MLEC (MLEC protein), Bos taurus

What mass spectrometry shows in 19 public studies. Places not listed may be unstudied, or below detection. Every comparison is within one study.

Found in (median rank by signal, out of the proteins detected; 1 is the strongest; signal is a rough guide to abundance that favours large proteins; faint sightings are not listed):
myoblasts [rank 260 of 4800 (1 study)]
8-12 cell embryo [rank 180 of 1600 (1 study)]
embryo [rank 210 of 1700 (1 study)]
4-6 cell embryo [rank 260 of 1600 (1 study)]
cumulus cells [rank 310 of 2100 (1 study)]
blastocyst [rank 400 of 2200 (2 studies)]
testis [rank 630 of 4400 (1 study)]
oocytes [rank 300 of 840 (1 study)]
arcuate nucleus [rank 750 of 4300 (1 study)]
anterior pituitary [rank 790 of 3800 (1 study)]
rumen epithelium [rank 810 of 3000 (1 study)]
milk somatic cells [rank 760 of 1500 (1 study)]
kidney [rank 1400 of 5200 (1 study)]
endometrial epithelial cells [rank 830 of 1700 (1 study)]
corpus luteum [rank 850 of 1700 (1 study)]
granulosa cells [rank 1800 of 4100 (1 study)]
MDBK cells (Bos taurus with Caprine alphaherpesvirus 1) [rank 1900 of 3100 (1 study)]
MDBK cells [rank 2000 of 3100 (1 study)]
submandibular gland [rank 2100 of 3100 (1 study)]

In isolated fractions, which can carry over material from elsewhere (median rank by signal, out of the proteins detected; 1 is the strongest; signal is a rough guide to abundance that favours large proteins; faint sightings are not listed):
rod outer segments, membranes [rank 880 of 2900 (1 study)]

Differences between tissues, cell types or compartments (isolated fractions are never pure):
outer cortex region 2 vs inner cortex [insoluble fraction of lens cortex fiber cells from bovine lenses]: 3.7x higher (n=4)